Title: Amino acids and related amines in the heart of sedentary adult male F344 rats

Hearts came from adult male Fischer 344 rats that acted as sedentary controls in an endurance training study. Over 8 weeks they spent short daily sessions on a treadmill that was not moving, matching the handling of the trained rats. Free amino acids and related amines were measured by targeted LC-MS/MS using isotope-labelled internal standards.

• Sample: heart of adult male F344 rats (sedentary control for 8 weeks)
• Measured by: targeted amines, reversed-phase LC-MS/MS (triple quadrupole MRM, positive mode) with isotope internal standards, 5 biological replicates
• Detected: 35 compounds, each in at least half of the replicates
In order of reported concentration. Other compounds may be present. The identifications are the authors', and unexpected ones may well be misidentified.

Rank,Molecule
1,Taurine
2,Glutamine
3,Glutamic acid
4,Alanine
5,Aspartic acid
6,Glycine
7,Lysine
8,Asparagine
9,Phosphoethanolamine
10,Histidine
11,Threonine
12,Serine
13,Arginine
14,Leucine
15,Valine
16,Carnosine
17,Citrulline
18,Phenylalanine
19,Isoleucine
20,Tyrosine
21,Proline
22,Methionine
23,Anserine
24,Ethanolamine
25,Tryptophan
26,Hydroxyproline
27,Ornithine
28,beta-Alanine
29,1-Methylhistidine
30,2-Aminobutyric acid
31,4-Aminobutyric acid
32,Cysteine
33,Cystathionine
34,2-Aminoadipic acid
35,Sarcosine

Taurine dominates, with glutamine and glutamate next, which is typical of heart muscle. Carnosine, anserine and 1-methylhistidine reflect the histidine-containing dipeptides of striated muscle.